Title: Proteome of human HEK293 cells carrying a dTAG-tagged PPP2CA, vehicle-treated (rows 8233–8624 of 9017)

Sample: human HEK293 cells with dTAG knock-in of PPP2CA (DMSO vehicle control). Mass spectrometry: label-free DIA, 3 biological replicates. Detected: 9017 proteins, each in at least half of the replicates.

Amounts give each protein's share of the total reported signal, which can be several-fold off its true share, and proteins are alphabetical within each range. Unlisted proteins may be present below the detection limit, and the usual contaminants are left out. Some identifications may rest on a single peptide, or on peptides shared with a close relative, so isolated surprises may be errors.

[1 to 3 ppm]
• ABCA3
• ABCC10
• ABHD17A
• ABHD4
• ADGRG2
• AGGF1
• AKAP7
• AMY1A/AMY1B/AMY1C/…
• ANAPC11
• ANKIB1
• ANKRD13B
• ANPEP
• ANTXR2
• AP1AR
• ARAP3
• ARF3
• ARHGAP24
• ARHGAP39
• ARID5B
• ARL16
• ARMC7
• ARMCX5
• ASIC1
• ATF1/CREB1
• ATXN7L3
• AUNIP
• B9D2
• BBS4
• BBS5
• BMP7
• BTBD16
• C19orf44
• CBFA2T2/RUNX1T1
• CC2D2B
• CCDC61
• CCND1
• CCSAP
• CDC42BPG
• CDKN2D
• CEP57L1
• CLOCK
• CPLANE2
• CRACR2A
• CYHR1
• CYTH2
• DDX58
• DENND1B/DENND1C
• DENND5A
• DEPDC5
• DET1
• DGCR2
• DIP2C
• DIXDC1
• DOC2A
• DSE
• DTX2
• DUSP16
• DYRK2
• EDA2R
• ELOVL7
• FAM117A
• FAM219A
• FANCM
• FERMT3
• FOXN2/FOXN3
• FRAT2
• FREM2
• FZD3
• FZR1
• GCNT1
• GKAP1
• GPATCH2L
• GPATCH3
• GPRIN3
• GPX3
• GRAMD1B
• GREB1L
• GRK3
• GTF3A
• HAGHL
• HIVEP2
• HMGN3
• HOMER3
• HOXB13
• HYKK
• IFTAP
• IGFALS
• IGFBP7
• INSIG1
• IRS1
• JAG2
• JCAD
• JRK
• KCTD2
• KDELR3
• KIAA1549
• KIAA1586
• KLHL21
• KLHL25
• KLHL36
• KRBA1
• LPIN2
• LRFN1
• LYST
• MAP3K3
• MAPKBP1
• MARCHF7
• MCF2L
• MCOLN2
• MCRIP2
• MDFIC
• MEGF8
• MEIOC
• MGAT4B
• MGLL
• MINDY2
• MPPED1/MPPED2
• MRNIP
• MYORG
• NDST1
• NEO1
• NEXN
• NHSL2
• NMI
• NPHP4
• NRIP1
• NUDT14
• OPTN
• ORMDL2
• PALM3
• PARD6G
• PAX3
• PGLYRP2
• PHF20
• PIGN
• PIGQ
• PIP4P2
• PLD1
• POC1B
• POLI
• PPARD
• PPM1D
• PRADC1
• PRAME
• PRDM4
• PRRX1
• PYURF
• RAD51D
• RARA
• RBM41
• RCAN3
• RECK
• REEP2
• REEP6
• RETREG1
• RGS12
• RNF135
• RPGR
• S1PR2
• SAYSD1
• SBNO2
• SDC4
• SDHAF1
• SEC14L1
• SERPINI1
• SLC25A29
• SLC25A35
• SLC35B1
• SLC35B3
• SLC35F5
• SLC41A1
• SMIM13
• SNAP91
• SNRNP25
• SNRNP35
• SNX21
• SOS2
• SPHK2
• SPIN4
• SPON1
• STARD5
• STRIP2
• TAF13
• TBC1D12
• TBC1D20
• TBX18
• TBX3
• TCEAL3/TCEAL5/TCEAL6
• TEDC2
• THAP3
• THSD4
• TIGD5
• TIMM17A
• TINF2
• TK2
• TMCC1
• TMEM268
• TMEM41B
• TMUB2
• TNFAIP1
• TNFAIP3
• TP73
• TPK1
• TPRN
• TRAF5
• TRAK1
• TRAPPC14
• TRDMT1
• TSSK6
• TTC7A
• TXNDC11
• USP27X
• USP53
• USP6NL
• VASH1
• VPS13B
• WDR17
• WWC3
• ZCCHC14
• ZCCHC2
• ZDHHC24
• ZDHHC7
• ZFAND2B
• ZNF107
• ZNF16
• ZNF205
• ZNF274
• ZNF331
• ZNF354B
• ZNF391
• ZNF430/ZNF729
• ZNF518A
• ZNF557
• ZNF576
• ZNF672
• ZNF697
• ZNF711
• ZNF850
• ZNF865
• ZSWIM9

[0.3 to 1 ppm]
• ACAP3
• ADCK1
• ADPRM
• ARVCF
• ASB7
• BCL9L
• BORA
• BST2
• BTBD10
• C8orf88
• CACNB1/CACNB3/CACNB4
• CCDC120
• CCDC15
• CCDC28B
• CDC25A
• CDCA4
• CELSR2
• CEP63
• CHST3
• CNTFR
• COL5A1
• CP
• CPM
• CRELD2
• CRIM1
• CSGALNACT2
• DBF4B
• DHRSX
• DMTF1
• DNLZ
• DUSP7
• ELL3
• ENTPD5
• ERMARD
• ESCO1
• FAM110B
• FAM98C
• FBH1
• FBXL6
• FBXW5
• FGFR3
• FOXD1
• FUOM
• GADD45A
• GALNT4
• GAREM2
• GJC1
• GLYCTK
• GPD1
• GPR155
• GXYLT2
• HOXD11
• ICA1
• IL17RA
• INO80D
• IPP
• IRF6
• ITGA7
• ITPKA
• KAT2B
• KLHL28
• KLHL29
• KLHL5
• LBHD1
• LMOD1
• MAP3K15/MAP3K5
• MBTPS1
• MEGF9
• MICA
• MIDN
• MTERF2
• MYLK
• NBPF10/NBPF9
• NFIL3
• NGFR
• NPNT
• NTAN1
• ODAD2
• OGN
• PACRGL
• PAG1
• PALMD
• PCDH10
• PER1
• PHLDB3
• PLEKHG2
• POLK
• PPM1J
• PPP1R3E
• PRICKLE3
• PRSS23
• RAB3IL1
• RAD52
• RCN3
• REST
• RFFL
• RHOF
• RMDN2
• RNF130
• RNF6
• S100PBP
• SARDH
• SFI1
• SH3BP5
• SIM2
• SLC16A7
• SLC26A6
• SLC35F1
• SLC39A3
• SLC4A10
• SLFN5
• SOCS6
• ST6GALNAC4
• STC2
• STK36
• TET1
• THBS4
• TM7SF2
• TMEM248
• TMEM258
• TMEM260
• TMEM39A
• TMEM53
• TRMO
• TRPV2
• TTC8
• TTC9
• TYRO3
• UBE2Q2
• UBE2W
• UBL3
• USB1
• USP35
• VDR
• WWTR1
• ZFP30
• ZGRF1
• ZKSCAN2
• ZNF134
• ZNF136
• ZNF184
• ZNF263
• ZNF275
• ZNF276
• ZNF302
• ZNF358
• ZNF462
• ZNF501
• ZNF608
• ZNF7
• ZNF724
• ZNF829